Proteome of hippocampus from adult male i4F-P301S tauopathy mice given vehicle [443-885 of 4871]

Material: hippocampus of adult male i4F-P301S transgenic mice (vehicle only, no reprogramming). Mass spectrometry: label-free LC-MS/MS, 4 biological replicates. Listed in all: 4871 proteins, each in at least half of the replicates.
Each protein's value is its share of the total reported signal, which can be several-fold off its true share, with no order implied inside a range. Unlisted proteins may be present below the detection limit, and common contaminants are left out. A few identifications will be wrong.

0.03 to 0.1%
- Activator of 90 kDa heat shock protein ATPase homolog 1 (Ahsa1) [Q8BK64]
- Annexin A3 (Anxa3) [O35639]
- Actin-related protein 2/3 complex subunit 5 (Arpc5) [Q9CPW4]
- Actin-related protein 2/3 complex subunit 5-like protein (Arpc5l) [Q9D898]
- ATP synthase F(1) complex subunit delta, mitochondrial (Atp5f1d) [Q9D3D9]
- V-type proton ATPase subunit F (Atp6v1f) [Q9D1K2]
- Methylglutaconyl-CoA hydratase, mitochondrial (Auh) [Q9JLZ3]
- Breast carcinoma-amplified sequence 1 homolog (Bcas1) [Q80YN3]
- Basigin (Bsg) [P18572]
- UMP-CMP kinase (Cmpk1) [Q9DBP5]
- COP9 signalosome complex subunit 4 (Cops4) [O88544]
- Cytoplasmic FMR1-interacting protein 2 (Cyfip2) [Q5SQX6]
- CYFIP-related Rac1 interactor B (Cyrib) [Q921M7]
- Drebrin-like protein (Dbnl) [Q62418]
- ATP-dependent RNA helicase DDX1 (Ddx1) [Q91VR5]
- Probable ATP-dependent RNA helicase DDX5 (Ddx5) [Q61656]
- Dynamin-1 (Dnm1) [P39053]
- Dynein light chain roadblock-type 1 (Dynlrb1) [P62627]
- EF-hand domain-containing protein D2 (Efhd2) [Q9D8Y0]
- EH domain-containing protein 3 (Ehd3) [Q9QXY6]
- Fatty acid-binding protein, heart (Fabp3) [P11404]
- Filamin-A (Flna) [Q8BTM8]
- Neuromodulin (Gap43) [P06837]
- ARF GTPase-activating protein GIT1 (Git1) [Q68FF6]
- Guanine nucleotide-binding protein G(z) subunit alpha (Gnaz) [O70443]
- Glyoxylate reductase/hydroxypyruvate reductase (Grhpr) [Q91Z53]
- Glutamate receptor 1 (Gria1) [P23818]
- Beta-hexosaminidase subunit beta (Hexb) [P20060]
- Heterogeneous nuclear ribonucleoprotein U-like protein 2 (Hnrnpul2) [Q00PI9]
- Neuron-specific calcium-binding protein hippocalcin (Hpca) [P84075]
- Heat shock protein 105 kDa (Hsph1) [Q61699]
- Immunoglobulin heavy constant gamma 2B (Ighg2b) [P01867]
- Inositol-trisphosphate 3-kinase A (Itpka) [Q8R071]
- Kelch repeat and BTB domain-containing protein 11 (Kbtbd11) [Q8BNW9]
- Kinesin heavy chain isoform 5C (Kif5c) [P28738]
- Laminin subunit beta-2 (Lamb2) [Q61292]
- Lamin-B1 (Lmnb1) [P14733]
- Leucine-rich PPR motif-containing protein, mitochondrial (Lrpprc) [Q6PB66]
- Limbic system-associated membrane protein (Lsamp) [Q8BLK3]
- Leukotriene A-4 hydrolase (Lta4h) [P24527]
- NADP-dependent malic enzyme (Me1) [P06801]
- MAGUK p55 subfamily member 2 (Mpp2) [Q9WV34]
- Asparagine--tRNA ligase, cytoplasmic (Nars1) [Q8BP47]
- NADH dehydrogenase [ubiquinone] 1 alpha subcomplex subunit 13 (Ndufa13) [Q9ERS2]
- NADH dehydrogenase [ubiquinone] 1 alpha subcomplex subunit 2 (Ndufa2) [Q9CQ75]
- NADH dehydrogenase [ubiquinone] 1 alpha subcomplex subunit 6 (Ndufa6) [Q9CQZ5]
- NADH dehydrogenase [ubiquinone] 1 alpha subcomplex subunit 7 (Ndufa7) [Q9Z1P6]
- NADH dehydrogenase [ubiquinone] 1 subunit C2 (Ndufc2) [Q9CQ54]
- NADH dehydrogenase [ubiquinone] iron-sulfur protein 6, mitochondrial (Ndufs6) [P52503]
- Protein NipSnap homolog 2 (Nipsnap2) [O55126]
- Nucleoside diphosphate kinase B (Nme2) [Q01768]
- Ornithine aminotransferase, mitochondrial (Oat) [P29758]
- Propionyl-CoA carboxylase beta chain, mitochondrial (Pccb) [Q99MN9]
- Protein disulfide-isomerase A6 (Pdia6) [Q922R8]
- Glycerol-3-phosphate phosphatase (Pgp) [Q8CHP8]
- Membrane-associated progesterone receptor component 1 (Pgrmc1) [O55022]
- Phosphatidylinositol 4-kinase alpha (Pi4ka) [E9Q3L2]
- Phosphatidylinositol transfer protein alpha isoform (Pitpna) [P53810]
- Inorganic pyrophosphatase (Ppa1) [Q9D819]
- Serine/threonine-protein phosphatase PP1-beta catalytic subunit (Ppp1cb) [P62141]
- cAMP-dependent protein kinase type II-beta regulatory subunit (Prkar2b) [P31324]
- 26S proteasome regulatory subunit 6A (Psmc3) [O88685]
- 26S proteasome regulatory subunit 10B (Psmc6) [P62334]
- Ran-specific GTPase-activating protein (Ranbp1) [P34022]
- Rho-related GTP-binding protein RhoB (Rhob) [P62746]
- Rho-associated protein kinase 2 (Rock2) [P70336]
- Large ribosomal subunit protein uL10 (Rplp0) [P14869]
- RNA-splicing ligase RtcB homolog (Rtcb) [Q99LF4]
- Protein S100-A6 (S100a6) [P14069]
- Sorting and assembly machinery component 50 homolog (Samm50) [Q8BGH2]
- SH3 and multiple ankyrin repeat domains protein 1 (Shank1) [D3YZU1]
- Spectrin beta chain, erythrocytic (Sptb) [P15508]
- Thimet oligopeptidase (Thop1) [Q8C1A5]
- Translationally-controlled tumor protein (Tpt1) [P63028]
- Ubiquitin-conjugating enzyme E2 L3 (Ube2l3) [P68037]
- Cytochrome b-c1 complex subunit 8 (Uqcrq) [Q9CQ69]
- Vesicle-associated membrane protein 2 (Vamp2) [P63044]
- Vesicle-associated membrane protein-associated protein B (Vapb) [Q9QY76]
- Actin-binding protein WASF1 (Wasf1) [Q8R5H6]

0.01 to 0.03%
- Abl interactor 2 (Abi2) [P62484]
- Complex I assembly factor ACAD9, mitochondrial (Acad9) [Q8JZN5]
- Medium-chain specific acyl-CoA dehydrogenase, mitochondrial (Acadm) [P45952]
- Very long-chain specific acyl-CoA dehydrogenase, mitochondrial (Acadvl) [P50544]
- Acetyl-CoA acetyltransferase, cytosolic (Acat2) [Q8CAY6]
- Cytoplasmic aconitate hydratase (Aco1) [P28271]
- Medium-chain acyl-CoA ligase ACSF2, mitochondrial (Acsf2) [Q8VCW8]
- Actin, alpha skeletal muscle (Acta1) [P68134]
- Alpha-centractin (Actr1a) [P61164]
- Beta-centractin (Actr1b) [Q8R5C5]
- Acylphosphatase-1 (Acyp1) [P56376]
- Adenylosuccinate synthetase isozyme 2 (Adss2) [P46664]
- Adenylate kinase 4, mitochondrial (Ak4) [Q9WUR9]
- Adenylate kinase isoenzyme 5 (Ak5) [Q920P5]
- A-kinase anchor protein 5 (Akap5) [D3YVF0]
- Aldo-keto reductase family 1 member A1 (Akr1a1) [Q9JII6]
- Aflatoxin B1 aldehyde reductase member 2 (Akr7a2) [Q8CG76]
- Delta-aminolevulinic acid dehydratase (Alad) [P10518]
- CD166 antigen (Alcam) [Q61490]
- Delta-1-pyrroline-5-carboxylate synthase (Aldh18a1) [Q9Z110]
- Aldehyde dehydrogenase 1A1 (Aldh1a1) [P24549]
- Delta-1-pyrroline-5-carboxylate dehydrogenase, mitochondrial (Aldh4a1) [Q8CHT0]
- Ankyrin-2 (Ank2) [Q8C8R3]
- Annexin A2 (Anxa2) [P07356]
- MICOS complex subunit Mic26 (Apoo) [Q9DCZ4]
- DCC-interacting protein 13-alpha (Appl1) [Q8K3H0]
- Coatomer subunit delta (Arcn1) [Q5XJY5]
- ADP-ribosylation factor 3 (Arf3) [P61205]
- Rho GTPase-activating protein 1 (Arhgap1) [Q5FWK3]
- Aspartoacylase (Aspa) [Q8R3P0]
- Copper transport protein ATOX1 (Atox1) [O08997]
- Sodium/potassium-transporting ATPase subunit beta-3 (Atp1b3) [P97370]
- ATP synthase F(0) complex subunit g, mitochondrial (Atp5mg) [Q9CPQ8]
- Branched-chain-amino-acid aminotransferase, cytosolic (Bcat1) [P24288]
- Myc box-dependent-interacting protein 1 (Bin1) [O08539]
- Serine hydrolase BPHL (Bphl) [Q8R164]
- Protein BRICK1 (Brk1) [Q91VR8]
- Complement C1q subcomponent subunit A (C1qa) [P98086]
- Complement C1q subcomponent subunit C (C1qc) [Q02105]
- Complement C4-B (C4b) [P01029]
- Cell adhesion molecule 3 (Cadm3) [Q99N28]
- Cell adhesion molecule 4 (Cadm4) [Q8R464]
- Calbindin (Calb1) [P12658]
- Macrophage-capping protein (Capg) [P24452]
- Calpain-2 catalytic subunit (Capn2) [O08529]
- Carbonyl reductase [NADPH] 3 (Cbr3) [Q8K354]
- CD81 antigen (Cd81) [P35762]
- Hsp90 co-chaperone Cdc37 (Cdc37) [Q61081]
- Cofilin-2 (Cfl2) [P45591]
- MICOS complex subunit Mic19 (Chchd3) [Q9CRB9]
- MICOS complex subunit Mic25 (Chchd6) [Q91VN4]
- Cytoskeleton-associated protein 5 (Ckap5) [A2AGT5]
- CLIP-associating protein 2 (Clasp2) [Q8BRT1]
- Chloride intracellular channel protein 4 (Clic4) [Q9QYB1]
- Clusterin (Clu) [Q06890]
- UMP-CMP kinase 2, mitochondrial (Cmpk2) [Q3U5Q7]
- Calponin-3 (Cnn3) [Q9DAW9]
- Coatomer subunit alpha (Copa) [Q8CIE6]
- COP9 signalosome complex subunit 2 (Cops2) [P61202]
- Coronin-2B (Coro2b) [Q8BH44]
- Complexin-1 (Cplx1) [P63040]
- Cysteine-rich protein 2 (Crip2) [Q9DCT8]
- Cold shock domain-containing protein E1 (Csde1) [Q91W50]
- Exportin-2 (Cse1l) [Q9ERK4]
- Casein kinase II subunit alpha (Csnk2a1) [Q60737]
- Casein kinase II subunit beta (Csnk2b) [P67871]
- Cysteine and glycine-rich protein 1 (Csrp1) [P97315]
- Cystatin-C (Cst3) [P21460]
- Cathepsin B (Ctsb) [P10605]
- Cortactin-binding protein 2 (Cttnbp2) [B9EJA2]
- Cytochrome b5 type B (Cyb5b) [Q9CQX2]
- NADH-cytochrome b5 reductase 3 (Cyb5r3) [Q9DCN2]
- Dynactin subunit 3 (Dctn3) [Q9Z0Y1]
- Spliceosome RNA helicase Ddx39b (Ddx39b) [Q9Z1N5]
- 2,4-dienoyl-CoA reductase [(3E)-enoyl-CoA-producing], mitochondrial (Decr1) [Q9CQ62]
- Dehydrogenase/reductase SDR family member 1 (Dhrs1) [Q99L04]
- Dihydrolipoyllysine-residue succinyltransferase component of 2-oxoglutarate dehydrogenase complex, mitochondrial (Dlst) [Q9D2G2]
- Aspartyl aminopeptidase (Dnpep) [Q9Z2W0]
- Dynein light chain 2, cytoplasmic (Dynll2) [Q9D0M5]
- Enoyl-CoA delta isomerase 1, mitochondrial (Eci1) [P42125]
- Early endosome antigen 1 (Eea1) [Q8BL66]
- Elongation factor 1-beta (Eef1b) [O70251]
- Elongation factor 2 (Eef2) [P58252]
- EH domain-containing protein 1 (Ehd1) [Q9WVK4]
- Eukaryotic translation initiation factor 2 subunit 1 (Eif2s1) [Q6ZWX6]
- Eukaryotic translation initiation factor 3 subunit A (Eif3a) [P23116]
- Eukaryotic translation initiation factor 3 subunit B (Eif3b) [Q8JZQ9]
- Eukaryotic initiation factor 4A-I (Eif4a1) [P60843]
- Eukaryotic translation initiation factor 4B (Eif4b) [Q8BGD9]
- ELAV-like protein 1 (Elavl1) [P70372]
- Elongin-B (Elob) [P62869]
- Beta-enolase (Eno3) [P21550]
- Epsin-1 (Epn1) [Q80VP1]
- Ermin (Ermn) [Q5EBJ4]
- S-formylglutathione hydrolase (Esd) [Q9R0P3]
- Electron transfer flavoprotein-ubiquinone oxidoreductase, mitochondrial (Etfdh) [Q921G7]
- Ezrin (Ezr) [P26040]
- Fatty acid-binding protein, brain (Fabp7) [P51880]
- Fumarylacetoacetase (Fah) [P35505]
- FERM, ARHGEF and pleckstrin domain-containing protein 1 (Farp1) [F8VPU2]
- Phenylalanine--tRNA ligase beta subunit (Farsb) [Q9WUA2]
- F-box only protein 2 (Fbxo2) [Q80UW2]
- Peptidyl-prolyl cis-trans isomerase FKBP4 (Fkbp4) [P30416]
- Filamin-B (Flnb) [Q80X90]
- RNA-binding protein FUS (Fus) [P56959]
- Glutamate decarboxylase 1 (Gad1) [P48318]
- Glycine--tRNA ligase (Gars1) [Q9CZD3]
- ATPase GET3 (Get3) [O54984]
- Glial fibrillary acidic protein (Gfap) [P03995]
- Gap junction alpha-1 protein (Gja1) [P23242]
- Glutaredoxin-1 (Glrx) [Q9QUH0]
- Glycolipid transfer protein (Gltp) [Q9JL62]
- Glia maturation factor beta (Gmfb) [Q9CQI3]
- GMP synthase [glutamine-hydrolyzing] (Gmps) [Q3THK7]
- Guanine nucleotide-binding protein subunit alpha-13 (Gna13) [P27601]
- Guanine nucleotide-binding protein G(I)/G(S)/G(O) subunit gamma-12 (Gng12) [Q9DAS9]
- Guanine nucleotide-binding protein G(I)/G(S)/G(O) subunit gamma-3 (Gng3) [P63216]
- Guanine nucleotide-binding protein G(I)/G(S)/G(O) subunit gamma-7 (Gng7) [Q61016]
- Metabotropic glycine receptor (Gpr158) [Q8C419]
- Phospholipid hydroperoxide glutathione peroxidase GPX4 (Gpx4) [O70325]
- GRIP1-associated protein 1 (Gripap1) [Q8VD04]
- Glycogen synthase kinase-3 beta (Gsk3b) [Q9WV60]
- Glutathione reductase, mitochondrial (Gsr) [P47791]
- Glutathione S-transferase A4 (Gsta4) [P24472]
- Glutathione S-transferase omega-1 (Gsto1) [O09131]
- Hydroxyacyl-coenzyme A dehydrogenase, mitochondrial (Hadh) [Q61425]
- Hyaluronan and proteoglycan link protein 2 (Hapln2) [Q9ESM3]
- Vigilin (Hdlbp) [Q8VDJ3]
- Heme-binding protein 1 (Hebp1) [Q9R257]
- Hepatocyte growth factor-regulated tyrosine kinase substrate (Hgs) [Q99LI8]
- Adenosine 5'-monophosphoramidase HINT1 (Hint1) [P70349]
- Heterogeneous nuclear ribonucleoprotein A1 (Hnrnpa1) [P49312]
- Heterogeneous nuclear ribonucleoprotein A3 (Hnrnpa3) [Q8BG05]
- Heterogeneous nuclear ribonucleoprotein H (Hnrnph1) [O35737]
- Hippocalcin-like protein 4 (Hpcal4) [Q8BGZ1]
- 3-hydroxyacyl-CoA dehydrogenase type-2 (Hsd17b10) [O08756]
- Peroxisomal multifunctional enzyme type 2 (Hsd17b4) [P51660]
- Basement membrane-specific heparan sulfate proteoglycan core protein (Hspg2) [Q05793]
- Isoleucine--tRNA ligase, mitochondrial (Iars2) [Q8BIJ6]
- Immunoglobulin kappa constant (Igkc) [P01837]
- Scaffold protein ILK (Ilk) [O55222]
- IQ motif and SEC7 domain-containing protein 1 (Iqsec1) [Q8R0S2]
- IQ motif and SEC7 domain-containing protein 2 (Iqsec2) [Q5DU25]
- Voltage-gated potassium channel subunit beta-2 (Kcnab2) [P62482]
- Uncharacterized protein KIAA0513 (Kiaa0513) [Q8R0A7]
- Kinesin-like protein KIF1A (Kif1a) [P33173]
- Kinesin-1 heavy chain (Kif5b) [Q61768]
- Neural cell adhesion molecule L1 (L1cam) [P11627]
- Laminin subunit alpha-1 (Lama1) [P19137]
- Laminin subunit gamma-1 (Lamc1) [P02468]
- Glutathione S-transferase LANCL1 (Lancl1) [O89112]
- LanC-like protein 2 (Lancl2) [Q9JJK2]
- Plastin-2 (Lcp1) [Q61233]
- Leucine-rich glioma-inactivated protein 1 (Lgi1) [Q9JIA1]
- Protein lin-7 homolog C (Lin7c) [O88952]
- Lamin-B2 (Lmnb2) [P21619]
- Lon protease homolog, mitochondrial (Lonp1) [Q8CGK3]
- Leucine-rich repeat-containing protein 7 (Lrrc7) [Q80TE7]
- Latexin (Lxn) [P70202]
- Lymphocyte antigen 6H (Ly6h) [Q9WUC3]
- Acyl-protein thioesterase 2 (Lypla2) [Q9WTL7]
- Protein MAL2 (Mal2) [Q8BI08]
- Amine oxidase [flavin-containing] A (Maoa) [Q64133]
- Amine oxidase [flavin-containing] B (Maob) [Q8BW75]
- Dual specificity mitogen-activated protein kinase kinase 1 (Map2k1) [P31938]
- Dual specificity mitogen-activated protein kinase kinase 4 (Map2k4) [P47809]
- Microtubule-associated protein 4 (Map4) [P27546]
- Microtubule-associated protein RP/EB family member 1 (Mapre1) [Q61166]
- Methylcrotonoyl-CoA carboxylase subunit alpha, mitochondrial (Mccc1) [Q99MR8]
- Methylcrotonoyl-CoA carboxylase beta chain, mitochondrial (Mccc2) [Q3ULD5]
- NADP-dependent malic enzyme, mitochondrial (Me3) [Q8BMF3]
- Monoglyceride lipase (Mgll) [O35678]
- Adenylyltransferase and sulfurtransferase MOCS3 (Mocs3) [A2BDX3]
- 3-mercaptopyruvate sulfurtransferase (Mpst) [Q99J99]
- Ras-related protein M-Ras (Mras) [O08989]
- Mitochondrial amidoxime reducing component 2 (Mtarc2) [Q922Q1]
- Microtubule cross-linking factor 3 (Mtcl3) [Q6NZL0]
- Mitochondrial fission regulator 1-like (Mtfr1l) [Q9CWE0]
- Monofunctional C1-tetrahydrofolate synthase, mitochondrial (Mthfd1l) [Q3V3R1]
- Major vault protein (Mvp) [Q9EQK5]
- Myosin regulatory light chain 12B (Myl12b) [Q3THE2]
- Nascent polypeptide-associated complex subunit alpha, muscle-specific form (Naca) [P70670]
- Nicotinamide phosphoribosyltransferase (Nampt) [Q99KQ4]
- NAD(P)H-hydrate epimerase (Naxe) [Q8K4Z3]
- Neurocalcin-delta (Ncald) [Q91X97]
- Neural cell adhesion molecule 1 (Ncam1) [P13595]
- NCK-interacting protein with SH3 domain (Nckipsd) [Q9ESJ4]
- Protein NDRG1 (Ndrg1) [Q62433]
- Protein NDRG3 (Ndrg3) [Q9QYF9]
- NADH dehydrogenase [ubiquinone] 1 alpha subcomplex subunit 5 (Ndufa5) [Q9CPP6]
- NADH dehydrogenase [ubiquinone] 1 beta subcomplex subunit 4 (Ndufb4) [Q9CQC7]
- NADH dehydrogenase [ubiquinone] 1 beta subcomplex subunit 8, mitochondrial (Ndufb8) [Q9D6J5]
- NADH dehydrogenase [ubiquinone] 1 beta subcomplex subunit 9 (Ndufb9) [Q9CQJ8]
- NADH dehydrogenase [ubiquinone] iron-sulfur protein 4, mitochondrial (Ndufs4) [Q9CXZ1]
- NADH dehydrogenase [ubiquinone] iron-sulfur protein 5 (Ndufs5) [Q99LY9]
- NADH dehydrogenase [ubiquinone] iron-sulfur protein 7, mitochondrial (Ndufs7) [Q9DC70]
- Cysteine desulfurase (Nfs1) [Q9Z1J3]
- Nucleoside diphosphate kinase A (Nme1) [P15532]
- NAD(P) transhydrogenase, mitochondrial (Nnt) [Q61941]
- Non-POU domain-containing octamer-binding protein (Nono) [Q99K48]
- Nucleophosmin (Npm1) [Q61937]
- Neuronal pentraxin-1 (Nptx1) [Q62443]
- Vesicle-fusing ATPase (Nsf) [P46460]
- NSFL1 cofactor p47 (Nsfl1c) [Q9CZ44]
- 5'-nucleotidase domain-containing protein 3 (Nt5dc3) [Q3UHB1]
- Neurotrimin (Ntm) [Q99PJ0]
- Nuclear migration protein nudC (Nudc) [O35685]
- Diphosphoinositol polyphosphate phosphohydrolase 1 (Nudt3) [Q9JI46]
- Nuclear transport factor 2 (Nutf2) [P61971]
- Obg-like ATPase 1 (Ola1) [Q9CZ30]
- 5-oxoprolinase (Oplah) [Q8K010]
- Ig gamma-2A chain C region secreted form (P01864)
- Phosphofurin acidic cluster sorting protein 1 (Pacs1) [Q8K212]
- Protein kinase C and casein kinase substrate in neurons protein 2 (Pacsin2) [Q9WVE8]
- Protein-arginine deiminase type-2 (Padi2) [Q08642]
- Bifunctional phosphoribosylaminoimidazole carboxylase/phosphoribosylaminoimidazole succinocarboxamide synthetase (Paics) [Q9DCL9]
- Serine/threonine-protein kinase PAK 1 (Pak1) [O88643]
- Phosphoenolpyruvate carboxykinase [GTP], mitochondrial (Pck2) [Q8BH04]
- Programmed cell death protein 5 (Pdcd5) [P56812]
- Protein disulfide-isomerase A4 (Pdia4) [P08003]
- 6-phosphogluconate dehydrogenase, decarboxylating (Pgd) [Q9DCD0]
- Phosphoglycerate kinase 2 (Pgk2) [P09041]
- 6-phosphogluconolactonase (Pgls) [Q9CQ60]
- Peptidyl-prolyl cis-trans isomerase NIMA-interacting 1 (Pin1) [Q9QUR7]
- Membrane-associated phosphatidylinositol transfer protein 1 (Pitpnm1) [O35954]
- Purine nucleoside phosphorylase (Pnp) [P23492]
- NADPH--cytochrome P450 reductase (Por) [P37040]
- Protein phosphatase 1E (Ppm1e) [Q80TL0]
- Protein phosphatase methylesterase 1 (Ppme1) [Q8BVQ5]
- Serine/threonine-protein phosphatase PP1-alpha catalytic subunit (Ppp1ca) [P62137]
- Neurabin-2 (Ppp1r9b) [Q6R891]
- Serine/threonine-protein phosphatase 2A 55 kDa regulatory subunit B alpha isoform (Ppp2r2a) [Q6P1F6]
- Serine/threonine-protein phosphatase 5 (Ppp5c) [Q60676]
- Prolyl endopeptidase (Prep) [Q9QUR6]
- cAMP-dependent protein kinase type II-alpha regulatory subunit (Prkar2a) [P12367]
- Protein kinase C alpha type (Prkca) [P20444]
- Protein kinase C epsilon type (Prkce) [P16054]
- Glucosidase 2 subunit beta (Prkcsh) [O08795]
- Proline-rich transmembrane protein 2 (Prrt2) [E9PUL5]
- Peroxiredoxin-like 2A (Prxl2a) [Q9CYH2]
- Prostamide/prostaglandin F synthase (Prxl2b) [Q9DB60]
- Proteasome subunit alpha type-2 (Psma2) [P49722]
- Proteasome subunit alpha type-3 (Psma3) [O70435]
- Proteasome subunit alpha type-5 (Psma5) [Q9Z2U1]
- Proteasome subunit alpha type-6 (Psma6) [Q9QUM9]
- Proteasome subunit alpha type-7 (Psma7) [Q9Z2U0]
- Proteasome subunit beta type-1 (Psmb1) [O09061]
- Proteasome subunit beta type-2 (Psmb2) [Q9R1P3]
- Proteasome subunit beta type-3 (Psmb3) [Q9R1P1]
- Proteasome subunit beta type-4 (Psmb4) [P99026]
- Proteasome subunit beta type-5 (Psmb5) [O55234]
- Proteasome subunit beta type-6 (Psmb6) [Q60692]
- 26S proteasome regulatory subunit 4 (Psmc1) [P62192]
- 26S proteasome regulatory subunit 6B (Psmc4) [P54775]
- 26S proteasome regulatory subunit 8 (Psmc5) [P62196]
- 26S proteasome non-ATPase regulatory subunit 1 (Psmd1) [Q3TXS7]
- 26S proteasome non-ATPase regulatory subunit 11 (Psmd11) [Q8BG32]
- 26S proteasome non-ATPase regulatory subunit 13 (Psmd13) [Q9WVJ2]
- 26S proteasome non-ATPase regulatory subunit 14 (Psmd14) [O35593]
- 26S proteasome non-ATPase regulatory subunit 3 (Psmd3) [P14685]
- 26S proteasome non-ATPase regulatory subunit 5 (Psmd5) [Q8BJY1]
- Proteasome activator complex subunit 1 (Psme1) [P97371]
- Polypyrimidine tract-binding protein 2 (Ptbp2) [Q91Z31]
- Prostaglandin E synthase 3 (Ptges3) [Q9R0Q7]
- Prothymosin alpha (Ptma) [P26350]
- Parathymosin (Ptms) [Q9D0J8]
- Serine/threonine-protein phosphatase 2A activator (Ptpa) [P58389]
- Transcriptional regulator protein Pur-beta (Purb) [O35295]
- Glycogen phosphorylase, muscle form (Pygm) [Q9WUB3]
- Ras-related protein Rab-10 (Rab10) [P61027]
- Ras-related protein Rab-18 (Rab18) [P35293]
- Ras-related protein Rab-1A (Rab1a) [P62821]
- Ras-related protein Rab-1B (Rab1b) [Q9D1G1]
- Ras-related protein Rab-3C (Rab3c) [P62823]
- Ras-related C3 botulinum toxin substrate 1 (Rac1) [P63001]
- UV excision repair protein RAD23 homolog B (Rad23b) [P54728]
- Rap guanine nucleotide exchange factor 2 (Rapgef2) [Q8CHG7]
- RasGAP-activating-like protein 1 (Rasal1) [Q9Z268]
- Serine hydrolase RBBP9 (Rbbp9) [O88851]
- Radixin (Rdx) [P26043]
- Receptor expression-enhancing protein 2 (Reep2) [Q8VCD6]
- Regulator of G-protein signaling 7 (Rgs7) [O54829]
- Ribonuclease inhibitor (Rnh1) [Q91VI7]
- Aminopeptidase B (Rnpep) [Q8VCT3]
- Large ribosomal subunit protein uL5 (Rpl11) [Q9CXW4]
- Large ribosomal subunit protein uL11 (Rpl12) [P35979]
- Large ribosomal subunit protein uL14 (Rpl23) [P62830]
- Large ribosomal subunit protein eL30 (Rpl30) [P62889]
- Large ribosomal subunit protein uL4 (Rpl4) [Q9D8E6]
- Large ribosomal subunit protein uL18 (Rpl5) [P47962]
- Small ribosomal subunit protein eS12 (Rps12) [P63323]
- Small ribosomal subunit protein uS11 (Rps14) [P62264]
- Small ribosomal subunit protein uS13 (Rps18) [P62270]
- Small ribosomal subunit protein eS19 (Rps19) [Q9CZX8]
- Small ribosomal subunit protein uS10 (Rps20) [P60867]
- Small ribosomal subunit protein eS21 (Rps21) [Q9CQR2]
- Small ribosomal subunit protein eS25 (Rps25) [P62852]
- Small ribosomal subunit protein eS28 (Rps28) [P62858]
- Small ribosomal subunit protein eS6 (Rps6) [P62754]
- Reticulon-3 (Rtn3) [Q9ES97]
- RuvB-like 2 (Ruvbl2) [Q9WTM5]
- Ryanodine receptor 2 (Ryr2) [E9Q401]
- Protein S100-B (S100b) [P50114]
- Myotubularin-related protein 5 (Sbf1) [Q6ZPE2]
- Secretory carrier-associated membrane protein 1 (Scamp1) [Q8K021]
- Secretory carrier-associated membrane protein 5 (Scamp5) [Q9JKD3]
- Saccharopine dehydrogenase-like oxidoreductase (Sccpdh) [Q8R127]
- Secretogranin-2 (Scg2) [Q03517]
- SEC14-like protein 2 (Sec14l2) [Q99J08]
- Septin-6 (Septin6) [Q9R1T4]
- Serpin B6 (Serpinb6) [Q60854]
- Sideroflexin-1 (Sfxn1) [Q99JR1]
- Sideroflexin-5 (Sfxn5) [Q925N0]
- SH3 domain-binding glutamic acid-rich-like protein 3 (Sh3bgrl3) [Q91VW3]
- Excitatory amino acid transporter 2 (Slc1a2) [P43006]
- Solute carrier family 2, facilitated glucose transporter member 3 (Slc2a3) [P32037]
- Vesicular inhibitory amino acid transporter (Slc32a1) [O35633]
- Sodium- and chloride-dependent GABA transporter 1 (Slc6a1) [P31648]
- Sodium- and chloride-dependent GABA transporter 3 (Slc6a11) [P31650]
- Small nuclear ribonucleoprotein Sm D2 (Snrpd2) [P62317]
- Sorting nexin-12 (Snx12) [O70493]
- Sorting nexin-2 (Snx2) [Q9CWK8]
- Sorting nexin-3 (Snx3) [O70492]
- Spectrin alpha chain, non-erythrocytic 1 (Sptan1) [P16546]
- SLIT-ROBO Rho GTPase-activating protein 3 (Srgap3) [Q812A2]
- Spermidine synthase (Srm) [Q64674]
- Serine/arginine-rich splicing factor 2 (Srsf2) [Q62093]
- Serine/arginine-rich splicing factor 7 (Srsf7) [Q8BL97]
- Stress-induced-phosphoprotein 1 (Stip1) [Q60864]
- Striatin (Strn) [O55106]
- Syntaxin-12 (Stx12) [Q9ER00]
- Activated RNA polymerase II transcriptional coactivator p15 (Sub1) [P11031]
- Protein SGT1 homolog (Sugt1) [Q9CX34]
- Synapsin-2 (Syn2) [Q64332]
- Heterogeneous nuclear ribonucleoprotein Q (Syncrip) [Q7TMK9]
- Transgelin (Tagln) [P37804]
- TAR DNA-binding protein 43 (Tardbp) [Q921F2]
- Mitochondrial import inner membrane translocase subunit Tim13 (Timm13) [P62075]
- Mitochondrial import inner membrane translocase subunit Tim9 (Timm9) [Q9WV98]
- Tight junction protein 1 (Tjp1) [P39447]
- 182 kDa tankyrase-1-binding protein (Tnks1bp1) [P58871]
- Tenascin-R (Tnr) [Q8BYI9]
- Toll-interacting protein (Tollip) [Q9QZ06]
- Tubulin polymerization-promoting protein family member 3 (Tppp3) [Q9CRB6]
- Tripartite motif-containing protein 2 (Trim2) [Q9ESN6]
- Transthyretin (Ttr) [P07309]
- Elongation factor Tu, mitochondrial (Tufm) [Q8BFR5]
- Twinfilin-1 (Twf1) [Q91YR1]
- Thioredoxin (Txn) [P10639]
- Thioredoxin-like protein 1 (Txnl1) [Q8CDN6]
- Ubiquitin-conjugating enzyme E2 K (Ube2k) [P61087]
- (E3-independent) E2 ubiquitin-conjugating enzyme UBE2O (Ube2o) [Q6ZPJ3]
- Ubiquilin-2 (Ubqln2) [Q9QZM0]
- Regulator of nonsense transcripts 1 (Upf1) [Q9EPU0]
- Cytochrome b-c1 complex subunit 9 (Uqcr10) [Q8R1I1]
- Ubiquitin carboxyl-terminal hydrolase 14 (Usp14) [Q9JMA1]
- Ubiquitin carboxyl-terminal hydrolase 9X (Usp9x) [P70398]
- Vesicle-associated membrane protein 1 (Vamp1) [Q62442]
- Valine--tRNA ligase (Vars1) [Q9Z1Q9]
- Vacuolar protein sorting-associated protein 26B (Vps26b) [Q8C0E2]
- von Willebrand factor A domain-containing protein 5A (Vwa5a) [Q99KC8]
- WD repeat-containing protein 37 (Wdr37) [Q8CBE3]
- WD repeat-containing protein 47 (Wdr47) [Q8CGF6]
- Xaa-Pro aminopeptidase 1 (Xpnpep1) [Q6P1B1]